## Pseudomonas aeruginosa fpvA Ferripyoverdine receptor [P48632]

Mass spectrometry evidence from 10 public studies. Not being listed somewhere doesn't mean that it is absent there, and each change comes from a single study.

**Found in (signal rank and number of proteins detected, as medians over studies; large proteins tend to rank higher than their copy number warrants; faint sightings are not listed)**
• pellicle biofilm  #240 of 1800 (1 study)
• cultured cells  #660 of 3100 (8 studies, middle half 530 to 1200)
• intracellular in epithelial cells (Pseudomonas aeruginosa with Homo sapiens)  #900 of 4200 (1 study)
• cultured cells (Pseudomonas aeruginosa with Pseudomonas phage phiKZ)  #1200 of 3300 (1 study)

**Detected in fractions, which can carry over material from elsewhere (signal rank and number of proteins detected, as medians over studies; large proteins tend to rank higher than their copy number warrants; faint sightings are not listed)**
• cultured cells, outer membrane  #26 of 490 (1 study)
• cultured cells, membranes  #110 of 430 (1 study)
• cultured cells, extracellular vesicles  #240 of 1200 (1 study)

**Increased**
• Pseudomonas aeruginosa UCBPP-PA14 cells in MOPS minimal medium | nutrient-replete growth vs 48 h nitrogen starvation | 2.7-fold (n=4)